**TMEM201 (Transmembrane protein 201) in Canis lupus**

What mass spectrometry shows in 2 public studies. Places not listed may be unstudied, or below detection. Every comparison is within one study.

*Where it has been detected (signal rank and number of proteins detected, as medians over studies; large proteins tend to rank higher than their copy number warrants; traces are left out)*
- endothelial colony-forming cells | rank 3700 of 7200 (1 study)

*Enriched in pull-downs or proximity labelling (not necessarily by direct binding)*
- claudin 15 pull-down vs GFP alone — anti-GFP pull-downs from MDCK-C7 cells expressing tagged human claudins or GFP — 3.2x (n=4)
- claudin 16 pull-down vs GFP alone — anti-GFP pull-downs from MDCK-C7 cells expressing tagged human claudins or GFP — 2.4x (n=3)
- claudin 5 pull-down vs GFP alone — anti-GFP pull-downs from MDCK-C7 cells expressing tagged human claudins or GFP — 4.2x (n=4)